## EEA1 – Early endosome antigen 1, Gallus gallus [A0A1D5PHV9]

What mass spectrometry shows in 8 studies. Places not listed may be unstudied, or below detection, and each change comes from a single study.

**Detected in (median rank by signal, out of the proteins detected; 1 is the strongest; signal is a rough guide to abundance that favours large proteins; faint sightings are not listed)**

bursa of Fabricius (Gallus gallus with Reticuloendotheliosis virus)  rank 320 of 5600 (1 study)
liver  rank 400 of 5300 (1 study)
DT40 cells  rank 580 of 6100 (1 study)
embryonic fibroblasts  rank 640 of 2300 (1 study)
chondrogenic micromass culture  rank 2300 of 5900 (1 study)
brain  rank 3300 of 6300 (1 study)
midbrain  rank 4000 of 5800 (1 study)

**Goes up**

day 15 vs day 1 of chondrogenic culture, in chondrogenic micromass cultures from chicken embryonic limb bud chondroprogenitor cells: 2.4-fold (n=3)

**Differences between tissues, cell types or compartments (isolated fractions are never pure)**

migrasomes (collagen) vs cell body, in Gallus gallus embryo cells: 1.4-fold lower (n=3)